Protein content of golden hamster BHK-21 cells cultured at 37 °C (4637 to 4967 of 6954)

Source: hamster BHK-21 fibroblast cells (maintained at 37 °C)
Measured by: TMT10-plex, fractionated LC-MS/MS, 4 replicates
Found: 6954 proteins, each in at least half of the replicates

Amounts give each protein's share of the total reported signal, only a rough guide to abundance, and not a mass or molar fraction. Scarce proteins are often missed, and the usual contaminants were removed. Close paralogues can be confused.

Protein timeless homolog (Timeless) [A0A3Q0D7D0] [25 ppm]
Cytosolic Fe-S cluster assembly factor NUBP2 (Nubp2) [A0A1U7QVF3] [24 ppm]
Nucleoside diphosphate-linked moiety X motif 6 (Nudt6) [A0A1U7QAL7] [24 ppm]
exonuclease 3'-5' domain-containing protein 2 (Exd2) [A0A1U7Q8F7] [24 ppm]
ADP-ribosylation factor-like protein 3 (LOC101833601) [A0A1U7QBU1] [24 ppm]
Cyclin-dependent kinase 14 (Cdk14) [A0A1U7R9G4] [24 ppm]
PAX-interacting protein 1 (Paxip1) [A0A3Q0DF69] [24 ppm]
E3 ubiquitin-protein ligase KCMF1 (Kcmf1) [A0A3Q0D405] [24 ppm]
E3 ubiquitin-protein ligase RNF149 (Rnf149) [A0A1U7QMT9] [24 ppm]
G patch domain-containing protein 11 (Gpatch11) [A0A1U7QV14] [24 ppm]
RNA-binding protein 33 isoform X5 (Rbm33) [A0A1U8CL03] [24 ppm]
BUD13 homolog (Bud13) [A0A1U8BM22] [24 ppm]
Caspase recruitment domain-containing protein 19 isoform X1 (Card19) [A0A1U7Q744] [24 ppm]
Adiponectin receptor protein 1 (Adipor1) [A0A1U7Q934] [24 ppm]
Eukaryotic translation initiation factor 4E transporter (Eif4enif1) [A0A3Q0CQ80] [24 ppm]
JmjC domain-containing protein 8 (Jmjd8) [A0A1U7QV63] [24 ppm]
Rho-related GTP-binding protein RhoB (Rhob) [A0A1U7QR54] [24 ppm]
Cytochrome c somatic (LOC106021303) [A0A1U8BSU0] [24 ppm]
Ubiquitin carboxyl-terminal hydrolase (Usp45) [A0A1U8BR33] [24 ppm]
Protein FAM65A (Ripor1) [A0A1U7QWR4] [24 ppm]
UPF0235 protein C15orf40 homolog isoform X1 (CUNH15orf40) [A0A1U7R225] [24 ppm]
ATP synthase subunit s mitochondrial isoform X2 (Atp5s) [A0A1U8C517] [24 ppm]
Protein unc-45 homolog B (Unc45b) [A0A1U7R0S5] [24 ppm]
Pecanex-like protein (LOC101843925) [A0A3Q0CGU0] [24 ppm]
Lipoyltransferase 1 mitochondrial (Lipt1) [A0A1U7QXZ0] [24 ppm]
Four and a half LIM domains protein 2 (Fhl2) [A0A1U7QBE1] [24 ppm]
Ribosome production factor 1 (Rpf1) [A0A1U7QMA5] [24 ppm]
Protein phosphatase 1 regulatory subunit (Ppp1r12b) [A0A3Q0CQG8] [24 ppm]
Chromatin-remodeling ATPase INO80 (Ino80) [A0A3Q0D109] [24 ppm]
Serpin B9 (LOC101835557) [A0A3Q0CJ51] [24 ppm]
Protein FAM83H (Fam83h) [A0A3Q0CDN5] [24 ppm]
N(G) N(G)-dimethylarginine dimethylaminohydrolase 2 (Ddah2) [A0A1U7R660] [24 ppm]
Ankyrin repeat domain-containing protein 50 (LOC101832087) [A0A1U7RII0] [24 ppm]
STAM-binding protein (Stambp) [A0A1U8C1A3] [24 ppm]
Thioredoxin domain-containing protein 11 isoform X1 (Txndc11) [A0A1U7RAF7] [24 ppm]
Insulin-like growth factor-binding protein 4 (Igfbp4) [A0A1U7QKS6] [24 ppm]
Ligand-dependent nuclear receptor-interacting factor 1 isoform X2 (Lrif1) [A0A1U8C225] [24 ppm]
tRNA wybutosine-synthesizing protein 5 isoform X1 (Tyw5) [A0A1U7QKM9] [24 ppm]
E3 ubiquitin-protein ligase (Ubr3) [A0A1U8CBE3] [24 ppm]
WW domain-binding protein 4 (Wbp4) [A0A1U8C1R4] [24 ppm]
Tubulin gamma chain (LOC101841976) [A0A3Q0CRI0] [24 ppm]
RUN and FYVE domain-containing protein 2 (Rufy2) [A0A3Q0CT60] [24 ppm]
Androgen receptor (Ar) [A0A1U7QL32] [24 ppm]
Dihydropyrimidinase-related protein 1 isoform X2 (Crmp1) [A0A1U7QLW5] [24 ppm]
Golgi reassembly-stacking protein 1 (Gorasp1) [A0A1U7QZC7] [24 ppm]
Transmembrane protein 106A (Tmem106a) [A0A1U7QLL9] [24 ppm]
Mitochondrial folate transporter/carrier isoform X1 (Slc25a32) [A0A1U8BXE7] [24 ppm]
Ubiquitin carboxyl-terminal hydrolase CYLD (Cyld) [A0A1U8C7E2] [24 ppm]
DnaJ homolog subfamily C member 15 (LOC110339754) [A0A3Q0CIE3] [24 ppm]
Monoacylglycerol lipase ABHD6 isoform X2 (Abhd6) [A0A1U8C3P9] [23 ppm]
Tissue factor pathway inhibitor (Tfpi) [A0A1U8CFC8] [23 ppm]
Chloride channel protein (Clcn3) [A0A1U7QUV9] [23 ppm]
28S ribosomal protein S21 mitochondrial (Mrps21) [A0A1U7R2E1] [23 ppm]
Synaptic vesicle glycoprotein 2C (Sv2c) [A0A3Q0CE31] [23 ppm]
AN1-type zinc finger protein 6 (Zfand6) [A0A1U8C4L5] [23 ppm]
Proteinase-activated receptor 2 (F2rl1) [A0A1U7Q3G7] [23 ppm]
DNA polymerase epsilon subunit 3 (Pole3) [A0A1U7QM76] [23 ppm]
Cytochrome P450 2J3 isoform X1 (LOC101830700) [A0A1U7QTF5] [23 ppm]
Aprataxin (Aptx) [A0A3Q0D4Q0] [23 ppm]
Membrane-bound transcription factor site-1 protease isoform X1 (Mbtps1) [A0A1U8BY95] [23 ppm]
Membralin (Tmem259) [A0A3Q0D8A5] [23 ppm]
Latent-transforming growth factor beta-binding protein 3 isoform X1 (Ltbp3) [A0A1U8BQ26] [23 ppm]
Large ribosomal subunit protein uL23m (Mrpl23) [A0A1U7QBM4] [23 ppm]
von Willebrand factor A domain-containing protein 5A (LOC101823366) [A0A1U7Q528] [23 ppm]
tRNA-uridine aminocarboxypropyltransferase 1 (Dtwd1) [A0A1U8BWF0] [23 ppm]
Forkhead box protein P1 isoform X10 (Foxp1) [A0A3Q0CS08] [23 ppm]
Sodium-independent sulfate anion transporter isoform X1 (Slc26a11) [A0A3Q0CPQ9] [23 ppm]
Lysophospholipid acyltransferase 7 (Mboat7) [A0A1U7RCC9] [23 ppm]
Large ribosomal subunit protein eL39 (Rpl39) [A0A1U8CR56] [23 ppm]
Phosphoglycerate kinase (Pgk2) [A0A1U7QEP0] [23 ppm]
Ubiquitin-conjugating enzyme E2 variant 2 (Ube2v2) [A0A1U7R352] [23 ppm]
Nonsense-mediated mRNA decay factor SMG9 (Smg9) [A0A3Q0C9T2] [23 ppm]
F-box/LRR-repeat protein 8 (Fbxl8) [A0A1U8CBS5] [23 ppm]
Leukocyte receptor cluster member 8 isoform X5 (Leng8) [A0A1U7QZ88] [23 ppm]
Ashwin (CUNH2orf49) [A0A1U7QJR2] [23 ppm]
Cleavage stimulation factor subunit 2 tau variant (Cstf2t) [A0A3Q0CLA8] [23 ppm]
O-acetyl-ADP-ribose deacetylase MACROD1 isoform X2 (Macrod1) [A0A1U7Q672] [23 ppm]
High mobility group protein HMG-I/HMG-Y (Hmga1) [A0A1U8CK19] [23 ppm]
Argininosuccinate lyase (Asl) [A0A1U8CCT5] [23 ppm]
Cytochrome c oxidase assembly protein COX20 mitochondrial (LOC101838869) [A0A1U7QPI2] [23 ppm]
NFX1-type zinc finger-containing protein 1 isoform X1 (Znfx1) [A0A1U8BY05] [23 ppm]
tRNA-dihydrouridine(47) synthase (Dus3l) [A0A1U7R804] [23 ppm]
NADH dehydrogenase (Ubiquinone) complex I assembly factor 6 (Ndufaf6) [A0A3Q0CIJ1] [23 ppm]
Arginine-hydroxylase NDUFAF5 mitochondrial (Ndufaf5) [A0A1U8BVZ4] [23 ppm]
Oxidized low-density lipoprotein receptor 1 (Olr1) [A0A3Q0CGW8] [23 ppm]
Phosphatidylinositide phosphatase SAC2 isoform X1 (Inpp5f) [A0A1U8BYR3] [23 ppm]
Serine/threonine-protein phosphatase (LOC106023028) [A0A3Q0CHJ9] [23 ppm]
Ubiquitin-conjugating enzyme E2 Q1 (Ube2q1) [A0A1U7QW60] [23 ppm]
SAM and SH3 domain-containing protein 1 (Sash1) [A0A3Q0CCY2] [23 ppm]
Alkyl transferase (Dhdds) [A0A1U7R2D5] [23 ppm]
DNA replication complex GINS protein PSF2 (Gins2) [A0A1U7Q8T7] [23 ppm]
Serine/threonine-protein phosphatase (Ppp3cc) [A0A1U8C1T6] [23 ppm]
Centrosomal protein of 41 kDa (Cep41) [A0A3Q0C9Y0] [23 ppm]
Alpha-1-inhibitor 3-like (LOC101843823) [A0A1U8BEB6] [23 ppm]
Uncharacterized protein KIAA2013 homolog (Kiaa2013) [A0A1U7R4Q8] [23 ppm]
Protein tweety homolog (Ttyh3) [A0A1U7R5S0] [23 ppm]
Adenylate kinase isoenzyme 6 (Ak6) [A0A1U7Q4V3] [23 ppm]
Multiple myeloma tumor-associated protein 2 (CUNH1orf35) [A0A1U7QK57] [22 ppm]
COMM domain-containing protein 1 (Commd1) [A0A1U7QBM5] [22 ppm]
Probable global transcription activator SNF2L1 isoform X7 (Smarca1) [A0A1U8C2M0] [22 ppm]
RNA-binding motif protein X chromosome isoform X2 (Rbmx) [A0A1U7RCZ2] [22 ppm]
Bardet-Biedl syndrome 7 protein homolog (Bbs7) [A0A3Q0CPF3] [22 ppm]
Retinoblastoma-like protein 1 isoform X2 (Rbl1) [A0A3Q0DAA5] [22 ppm]
Rho guanine nucleotide exchange factor 28 isoform X2 (Arhgef28) [A0A1U7QGM3] [22 ppm]
Interferon-related developmental regulator 2 (Ifrd2) [A0A1U7QX54] [22 ppm]
Serine/threonine-protein kinase 11-interacting protein (Stk11ip) [A0A3Q0CQQ0] [22 ppm]
Dehydrogenase/reductase SDR family member 13 (Dhrs13) [A0A1U7QE58] [22 ppm]
Docking protein 1 (Dok1) [A0A1U7QPS1] [22 ppm]
Cytochrome b-c1 complex subunit 9 (LOC101839373) [A0A1U7QJB6] [22 ppm]
Desmocollin-2 isoform X1 (Dsc2) [A0A1U8CM96] [22 ppm]
R3H domain-containing protein 2 (R3hdm2) [A0A3Q0D5J1] [22 ppm]
Dual serine/threonine and tyrosine protein kinase (Dstyk) [A0A1U7RF22] [22 ppm]
Transmembrane protein 237 isoform X2 (Tmem237) [A0A1U7QEN8] [22 ppm]
Oxysterol-binding protein (LOC101836945) [A0A3Q0DCY4] [22 ppm]
Proprotein convertase subtilisin/kexin type 9 (Pcsk9) [A0A3Q0CTQ8] [22 ppm]
BET1 homolog (Bet1) [A0A1U7QX81] [22 ppm]
Segment polarity protein dishevelled homolog DVL-3 isoform X2 (Dvl3) [A0A1U8C360] [22 ppm]
Engulfment and cell motility protein 3 isoform X2 (Elmo3) [A0A1U7QWQ4] [22 ppm]
Decaprenyl-diphosphate synthase subunit 1 (Pdss1) [A0A1U7R9W8] [22 ppm]
Elongator complex protein 6 (Elp6) [A0A1U7QJ47] [22 ppm]
Rootletin (Crocc) [A0A3Q0D4E8] [22 ppm]
Ubiquitin domain-containing protein 1 (Ubtd1) [A0A1U7QAT8] [22 ppm]
Sperm-associated antigen 5 isoform X4 (Spag5) [A0A1U7QMJ8] [22 ppm]
Ribosome-releasing factor 2 mitochondrial (Gfm2) [A0A3Q0CE43] [22 ppm]
Ephrin-B1 (Efnb1) [A0A1U7QUI4] [22 ppm]
Protein phosphatase 1L (Ppm1l) [A0A1U7RCA4] [22 ppm]
Beta-1 4-galactosyltransferase 7 isoform X2 (B4galt7) [A0A3Q0D577] [22 ppm]
Sulfurtransferase (Tstd3) [A0A1U7Q3N8] [22 ppm]
FAD-dependent oxidoreductase domain-containing protein 1 (Foxred1) [A0A1U7R4P3] [22 ppm]
non-specific serine/threonine protein kinase (Nek1) [A0A3Q0CTU6] [22 ppm]
Delta(3 5)-Delta(2 4)-dienoyl-CoA isomerase mitochondrial (Ech1) [A0A1U7RD51] [22 ppm]
B-cell CLL/lymphoma 9-like protein isoform X2 (Bcl9l) [A0A1U8BYK7] [22 ppm]
RBR-type E3 ubiquitin transferase (Rnf31) [A0A1U8CLQ4] [22 ppm]
Zinc finger CCHC domain-containing protein 9 (Zcchc9) [A0A3Q0CA46] [22 ppm]
Sidoreflexin (Sfxn2) [A0A1U8C6L9] [22 ppm]
Protein N-terminal asparagine amidohydrolase isoform X4 (Ntan1) [A0A3Q0D3D0] [22 ppm]
Transmembrane protein 199 (Tmem199) [A0A1U7QMJ0] [22 ppm]
Rab GTPase-binding effector protein 2 (Rabep2) [A0A1U8CA83] [22 ppm]
Oxysterol-binding protein (Osbpl3) [A0A3Q0CFS2] [22 ppm]
Quinone oxidoreductase-like protein 1 isoform X2 (Cryzl1) [A0A3Q0CWN5] [22 ppm]
E2 ubiquitin-conjugating enzyme (Ube2s) [A0A1U8CI23] [22 ppm]
GrpE protein homolog (Afap1l1) [A0A3Q0CSR0] [22 ppm]
Protein YIPF (Yipf5) [A0A1U7QC45] [22 ppm]
Protein FAM207A (Fam207a) [A0A1U7QES6] [22 ppm]
PHD finger protein 10 (Phf10) [A0A1U7QP04] [22 ppm]
Transcription initiation factor TFIID subunit 5 (Taf5) [A0A1U7QAM9] [22 ppm]
Neuronal calcium sensor 1 (Ncs1) [A0A3Q0DHS5] [22 ppm]
Zinc finger FYVE domain-containing protein 21 (Zfyve21) [A0A1U7QII7] [22 ppm]
GPI ethanolamine phosphate transferase 1 (Pign) [A0A3Q0D9U9] [22 ppm]
Copine-8 (Cpne8) [A0A3Q0CK72] [22 ppm]
NTF2-related export protein (Nxt1) [A0A1U8C4X3] [22 ppm]
Thioredoxin-like protein AAED1 isoform X1 (Aaed1) [A0A1U7QGI6] [22 ppm]
Target of rapamycin complex subunit LST8 (Mlst8) [A0A1U8CNX1] [22 ppm]
Protein-glutamine gamma-glutamyltransferase 2 (Tgm2) [A0A1U7R7M7] [22 ppm]
Inhibitor of growth protein (Ing5) [A0A1U7QMV3] [22 ppm]
E3 ubiquitin-protein ligase HECTD3 isoform X2 (Hectd3) [A0A3Q0CTF2] [21 ppm]
Upstream stimulatory factor 1 (Usf1) [A0A1U8CR22] [21 ppm]
Carbohydrate sulfotransferase (Chst11) [A0A1U7R1P4] [21 ppm]
Methylenetetrahydrofolate reductase (Mthfr) [A0A1U8C7Q0] [21 ppm]
BRISC and BRCA1-A complex member 1 (Babam1) [A0A1U8D1I6] [21 ppm]
Mannose-1-phosphate guanyltransferase alpha (Gmppa) [A0A1U8C0C8] [21 ppm]
Thymidine kinase (Tk1) [A0A1U7QDV9] [21 ppm]
DNA polymerase alpha subunit B (Pola2) [A0A1U7Q2U4] [21 ppm]
Vesicle-associated membrane protein 4 isoform X2 (Vamp4) [A0A3Q0CSG7] [21 ppm]
Serine/threonine-protein phosphatase 4 regulatory subunit 3B isoform X2 (Ppp4r3b) [A0A1U8BZT3] [21 ppm]
Transcription factor Sp1 isoform X1 (Sp1) [A0A1U7QH19] [21 ppm]
Folliculin (Flcn) [A0A3Q0CN88] [21 ppm]
CDK5 regulatory subunit-associated protein 1 (Cdk5rap1) [A0A1U8CLU0] [21 ppm]
Store-operated calcium entry-associated regulatory factor (Saraf) [A0A1U7Q943] [21 ppm]
Ribosyldihydronicotinamide dehydrogenase [quinone] (Nqo2) [A0A1U8BFD7] [21 ppm]
CST complex subunit CTC1 (Ctc1) [A0A3Q0CN31] [21 ppm]
Trimethylguanosine synthase (Tgs1) [A0A3Q0CD99] [21 ppm]
NF-X1-type zinc finger protein NFXL1 isoform X1 (Nfxl1) [A0A1U8CLB2] [21 ppm]
Rho guanine nucleotide exchange factor 10-like protein (Arhgef10l) [A0A3Q0D8Y5] [21 ppm]
WD repeat-containing protein 19 (Wdr19) [A0A3Q0CYM1] [21 ppm]
histone acetyltransferase (Ep300) [A0A1U7QGH9] [21 ppm]
Sodium/calcium exchanger 1 (Slc8a1) [A0A1U7R123] [21 ppm]
Deoxynucleotidyltransferase terminal-interacting protein 1 (Dnttip1) [A0A3Q0DEV2] [21 ppm]
Zinc finger and BTB domain-containing protein 11 isoform X1 (Zbtb11) [A0A1U7QWY7] [21 ppm]
Peroxisomal membrane protein PEX16 (Pex16) [A0A1U7Q365] [21 ppm]
Kidney mitochondrial carrier protein 1 (Slc25a30) [A0A1U7Q6M1] [21 ppm]
Cytochrome P450 2J3-like (LOC101841191) [A0A3Q0CX52] [21 ppm]
Palmitoyltransferase (Zdhhc13) [A0A1U7QXQ1] [21 ppm]
BCL2/adenovirus E1B 19 kDa protein-interacting protein 3-like isoform X2 (Bnip3l) [A0A1U8BZT4] [21 ppm]
Sialidase-1 (Neu1) [A0A1U7QVG8] [21 ppm]
Intraflagellar transport protein 140 homolog (LOC106022084) [A0A1U8CP08] [21 ppm]
Homer protein homolog 1 (Homer1) [A0A1U7QGP3] [21 ppm]
RBR-type E3 ubiquitin transferase (Arih2) [A0A3Q0CY64] [21 ppm]
2-(3-amino-3-carboxypropyl)histidine synthase subunit 2 (Dph2) [A0A1U7QQJ6] [21 ppm]
RING1 and YY1-binding protein (Rybp) [A0A3Q0CS29] [21 ppm]
CSC1-like protein 1 (Tmem63a) [A0A3Q0D2M4] [21 ppm]
Decaprenyl-diphosphate synthase subunit 2 (Pdss2) [A0A1U8BVB8] [21 ppm]
Protein FAM171A2 (Fam171a2) [A0A1U8BYR9] [21 ppm]
Tetraspanin-9 isoform X1 (Tspan9) [A0A1U7RC96] [21 ppm]
M-phase phosphoprotein 8 (Mphosph8) [A0A1U7QV61] [21 ppm]
protein S-acyltransferase (Zdhhc6) [A0A3Q0CUM9] [21 ppm]
DCN1-like protein (Dcun1d5) [A0A3Q0D289] [21 ppm]
tRNA (guanine(10)-N2)-methyltransferase homolog (Trmt11) [A0A3Q0CHQ4] [21 ppm]
Ubiquitin-conjugating enzyme E2 R2 (Ube2r2) [A0A1U7QH96] [21 ppm]
UPF0183 protein C16orf70 homolog (CUNH16orf70) [A0A1U7QL51] [21 ppm]
Deoxyribonuclease TATDN3 isoform X5 (Tatdn3) [A0A3Q0DAR5] [21 ppm]
Protein YIPF3 (Yipf3) [A0A1U7QER9] [21 ppm]
A-kinase anchor protein 8-like isoform X2 (Akap8l) [A0A1U7QY05] [21 ppm]
Transmembrane protein 41B (Tmem41b) [A0A1U7QN76] [21 ppm]
Ras-related protein Rab-3 (Rab3d) [A0A1U7R3A7] [21 ppm]
Muskelin (Mkln1) [A0A3Q0CFK8] [21 ppm]
DNA-directed RNA polymerase III subunit RPC4 (Polr3d) [A0A1U7QQP2] [21 ppm]
Proton-activated chloride channel (Tmem206) [A0A1U7QNS1] [21 ppm]
RING finger protein 214 isoform X1 (Rnf214) [A0A1U7QKL1] [21 ppm]
Transcriptional adapter 1 (Tada1) [A0A1U7QD81] [21 ppm]
Actin-related protein 6 (LOC110339924) [A0A3Q0CCJ3] [21 ppm]
Protein ecdysoneless homolog (Ecd) [A0A1U8CGP9] [21 ppm]
Pyrin domain-containing protein 3-like isoform X1 (LOC106021785) [A0A1U8C559] [21 ppm]
Autophagy-related protein 9 (Atg9a) [A0A3Q0CR18] [21 ppm]
sn-1-specific diacylglycerol lipase (Daglb) [A0A1U8CJL8] [21 ppm]
Coronin (Coro6) [A0A3Q0D2T6] [21 ppm]
HAUS augmin-like complex subunit 4 isoform X2 (Haus4) [A0A3Q0DBY6] [21 ppm]
Protein KIAA0100 homolog (Kiaa0100) [A0A3Q0CX54] [21 ppm]
Phospholysine phosphohistidine inorganic pyrophosphate phosphatase (Lhpp) [A0A1U7Q552] [21 ppm]
Polypeptide N-acetylgalactosaminyltransferase (Galnt10) [A0A3Q0CGB8] [21 ppm]
AP-5 complex subunit zeta-1 (Ap5z1) [A0A1U7QVK7] [20 ppm]
Multivesicular body subunit 12A (Mvb12a) [A0A3Q0CE10] [20 ppm]
Zinc finger protein 592 (Znf592) [A0A3Q0D354] [20 ppm]
Hsp90 co-chaperone Cdc37-like 1 (Cdc37l1) [A0A1U7Q2R0] [20 ppm]
Non-structural maintenance of chromosomes element 4 (Nsmce4a) [A0A1U7Q558] [20 ppm]
protein disulfide-isomerase (LOC101830943) [A0A1U7RGI3] [20 ppm]
Lysine-specific demethylase (Kdm3a) [A0A3Q0CVA8] [20 ppm]
Tyrosine-protein kinase (Fer) [A0A1U7QMU3] [20 ppm]
vitamin-K-epoxide reductase (warfarin-sensitive) (Vkorc1l1) [A0A1U7QW77] [20 ppm]
Gamma-aminobutyric acid receptor-associated protein-like 1 (Gabarapl1) [A0A1U7REN2] [20 ppm]
Protein HGH1 homolog (Hgh1) [A0A1U7RCU9] [20 ppm]
protein Tyrosine phosphatase type IVA 2 (Ptp4a2) [A0A1U7QI99] [20 ppm]
Adenylate kinase isoenzyme 1 (Ak1) [A0A1U7RHU6] [20 ppm]
Ral GTPase-activating protein subunit beta isoform X7 (Ralgapb) [A0A1U7QZT6] [20 ppm]
RCC1 and BTB domain-containing protein 1 isoform X2 (Rcbtb1) [A0A1U8BZS8] [20 ppm]
Zinc finger protein 706 (Znf706) [A0A1U7QI29] [20 ppm]
TBC1 domain family member 2B (Tbc1d2b) [A0A1U7QKB8] [20 ppm]
Phosphatidylinositol 3 4 5-trisphosphate 3-phosphatase and dual-specificity protein phosphatase PTEN (Pten) [A0A1U7Q4N9] [20 ppm]
Transmembrane protein 70 mitochondrial (Tmem70) [A0A1U8BS76] [20 ppm]
Charged multivesicular body protein 6 (Chmp6) [A0A1U7QNL4] [20 ppm]
DNA repair protein SWI5 homolog (Swi5) [A0A3Q0CB55] [20 ppm]
DNA replication complex GINS protein PSF3 (Gins3) [A0A1U7QGW5] [20 ppm]
F-box only protein 30 (Fbxo30) [A0A1U7Q6P4] [20 ppm]
Eukaryotic peptide chain release factor GTP-binding subunit ERF3A (LOC106022953) [A0A3Q0CH36] [20 ppm]
Signal transducer and activator of transcription (STAT2) [Q4R4F9] [20 ppm]
Ubiquilin-1 isoform X1 (Ubqln1) [A0A1U7QGF6] [20 ppm]
tRNA-splicing endonuclease subunit Sen54 (Tsen54) [A0A1U7Q5K4] [20 ppm]
Thy-1 membrane glycoprotein (Thy1) [A0A1U7QMX3] [20 ppm]
Histone-lysine N-methyltransferase (Kmt2b) [A0A3Q0DAF9] [20 ppm]
Cytochrome c oxidase subunit 1 (COX1) [C9VZQ9] [20 ppm]
Small integral membrane protein 12 (Smim12) [A0A1U7QUM4] [20 ppm]
Aflatoxin B1 aldehyde reductase member 3 (LOC101836059) [A0A1U7QXB8] [20 ppm]
Protein TMED8 (Tmed8) [A0A1U7R207] [20 ppm]
Biogenesis of lysosome-related organelles complex 1 subunit 1 (Bloc1s1) [A0A1U7R2K3] [20 ppm]
CBP80/20-dependent translation initiation factor isoform X2 (Ctif) [A0A1U7QWX7] [20 ppm]
ethanolamine kinase (Chkb) [A0A1U7QGP2] [20 ppm]
NF-kappa-B-activating protein (Nkap) [A0A3Q0DCU9] [20 ppm]
Centromere protein F (Cenpf) [A0A3Q0D9X3] [20 ppm]
Protein phosphatase 1H (Ppm1h) [A0A1U8CBH5] [20 ppm]
Alpha-1 3-glucosyltransferase (Alg8) [A0A1U7QK80] [20 ppm]
Small ribosomal subunit protein mS33 (Mrps33) [A0A1U7REZ2] [20 ppm]
Inositol-1-monophosphatase (Impa2) [A0A1U7QWN1] [20 ppm]
Ubiquitin-conjugating enzyme E2 D2 (Ube2d2) [A0A1U7QDI3] [20 ppm]
Neuron navigator 3 isoform X6 (Nav3) [A0A3Q0CM68] [20 ppm]
Vacuolar protein sorting-associated protein 8 homolog isoform X3 (Vps8) [A0A1U8BRQ5] [20 ppm]
Focadhesin (Focad) [A0A3Q0CYE4] [20 ppm]
Neurocalcin-delta (Ncald) [A0A1U8C5B1] [20 ppm]
Serine/threonine-protein kinase PLK (Plk1) [A0A1U7QC35] [20 ppm]
DNA topoisomerase 2-binding protein 1 (Topbp1) [A0A1U8BWG7] [20 ppm]
Signal-induced proliferation-associated 1-like protein 1 (Sipa1l1) [A0A3Q0CW39] [20 ppm]
Ubiquitin carboxyl-terminal hydrolase (Usp40) [A0A3Q0DAF8] [20 ppm]
Ribosomal protein S6 kinase (Rps6kb1) [A0A3Q0CWV2] [20 ppm]
UDP-GlcNAc:betaGal beta-1 3-N-acetylglucosaminyltransferase-like protein 1 isoform X5 (B3gntl1) [A0A3Q0CRJ1] [20 ppm]
Frizzled-1 (Fzd1) [A0A1U7R1Z5] [20 ppm]
Condensin-2 complex subunit H2 (Ncaph2) [A0A1U7QGN9] [20 ppm]
Threonine synthase-like 2 (Thnsl2) [A0A3Q0CVA2] [20 ppm]
Zinc finger protein 148 isoform X1 (Znf148) [A0A1U8C352] [20 ppm]
PX domain-containing protein kinase-like protein isoform X2 (Pxk) [A0A3Q0D1E0] [20 ppm]
Ubiquitin carboxyl-terminal hydrolase (Usp33) [A0A1U7R1B6] [20 ppm]
SHC SH2 domain-binding protein 1 (Shcbp1) [A0A1U8C3I0] [20 ppm]
Hypoxia-inducible factor 1-alpha inhibitor (Hif1an) [A0A1U7Q5T8] [20 ppm]
Merlin isoform X2 (Nf2) [A0A1U7QM29] [20 ppm]
Glucosamine 6-phosphate N-acetyltransferase (Gnpnat1) [A0A3Q0CCZ9] [20 ppm]
Transcriptional-regulating factor 1 isoform X9 (Trerf1) [A0A1U8C4R7] [20 ppm]
Interferon regulatory factor 3 isoform X1 (Irf3) [A0A1U8CMF9] [20 ppm]
Neuron navigator 1 (Nav1) [A0A3Q0CQH8] [19 ppm]
HMG domain-containing protein 4 isoform X2 (Hmgxb4) [A0A1U7QFA5] [19 ppm]
Protein SREK1IP1 (Srek1ip1) [A0A1U7QGJ4] [19 ppm]
Transmembrane protein 126A (Tmem126a) [A0A1U7QHN4] [19 ppm]
RPA-related protein RADX (CUNHXorf57) [A0A1U8CDE5] [19 ppm]
Delta(24)-sterol reductase (Dhcr24) [A0A1U7QSQ4] [19 ppm]
Pleckstrin homology domain-containing family M member 2 isoform X2 (Plekhm2) [A0A1U8CMP4] [19 ppm]
selenide water dikinase (Sephs2) [A0A1U7R764] [19 ppm]
Sodium/hydrogen exchanger (Slc9a6) [A0A1U7RKM8] [19 ppm]
Caskin-2 isoform X3 (Caskin2) [A0A1U8BNG8] [19 ppm]
Fos-related antigen 2 (Fosl2) [A0A1U7Q9A0] [19 ppm]
protein-tyrosine-phosphatase (Ptprd) [A0A3Q0C905] [19 ppm]
non-specific serine/threonine protein kinase (Pask) [A0A3Q0D227] [19 ppm]
Reticulon-4-interacting protein 1 mitochondrial isoform X2 (Rtn4ip1) [A0A3Q0CVL7] [19 ppm]
tRNA-specific adenosine deaminase 1 (Adat1) [A0A1U8C5I9] [19 ppm]
SLIT-ROBO Rho GTPase-activating protein 3 isoform X2 (Srgap3) [A0A1U7Q3M8] [19 ppm]
plasminogen receptor (KT) (Plgrkt) [A0A1U7Q2Q9] [19 ppm]
Dermatan-sulfate epimerase isoform X3 (Dse) [A0A3Q0CVR3] [19 ppm]
Leucine-rich repeat-containing protein 42 (Lrrc42) [A0A1U8BSW2] [19 ppm]
28S ribosomal protein S18c mitochondrial (Mrps18c) [A0A3Q0D0Z2] [19 ppm]
Acyl-CoA:lysophosphatidylglycerol acyltransferase 1 (Lpgat1) [A0A1U7RA72] [19 ppm]
Phosphorylated CTD-interacting factor 1 (Pcif1) [A0A1U8CWP4] [19 ppm]
Homocysteine-responsive endoplasmic reticulum-resident ubiquitin-like domain member 1 protein isoform X2 (Herpud1) [A0A1U7QT94] [19 ppm]
Splicing factor YJU2 (Ccdc94) [A0A1U7QXU8] [19 ppm]
Origin recognition complex subunit 3 (Orc3) [A0A3Q0D3Z5] [19 ppm]
Formin-binding protein 1-like (Fnbp1l) [A0A3Q0D2W5] [19 ppm]
Protein WWC3 isoform X2 (Wwc3) [A0A3Q0CX36] [19 ppm]
Myosin light chain 3 (Myl3) [A0A1U7QM57] [19 ppm]
EH domain-binding protein 1 isoform X5 (Ehbp1) [A0A1U7QPJ9] [19 ppm]
Tectonic-2 (Tctn2) [A0A3Q0D767] [19 ppm]
Phosphate transporter (Slc20a2) [A0A1U8BJE2] [19 ppm]
Epimerase family protein SDR39U1 (Sdr39u1) [A0A1U7R4F2] [19 ppm]
protein fem-1 homolog C (Fem1c) [A0A1U8BXE2] [19 ppm]
Ryanodine receptor 1 (Ryr1) [A0A3Q0CF59] [19 ppm]
Large ribosomal subunit protein mL64 (Gadd45gip1) [A0A1U7RF00] [19 ppm]
Large ribosomal subunit protein uL14m (Mrpl14) [A0A1U8BWW9] [19 ppm]
Ran-binding protein 9 (Ranbp9) [A0A1U7Q3Q5] [19 ppm]
Ribosomal protein S6 kinase (Rps6ka4) [A0A1U7QBA2] [19 ppm]
Carnosine N-methyltransferase (Carnmt1) [A0A1U8BVS4] [19 ppm]
Transmembrane protein 9 isoform X2 (Tmem9) [A0A1U7QGI3] [19 ppm]
Protein FAM134A isoform X2 (Retreg2) [A0A1U7QEC7] [19 ppm]
Protein Mpv17 (Mpv17) [A0A3Q0CW82] [19 ppm]
E2 ubiquitin-conjugating enzyme (LOC101837183) [A0A1U7QKR6] [19 ppm]
Epsin-2 (Epn2) [A0A3Q0CG72] [19 ppm]
cholestenol Delta-isomerase (Ebp) [A0A3Q0DFY3] [19 ppm]
Elongator complex protein 5 (Elp5) [A0A3Q0CMZ0] [19 ppm]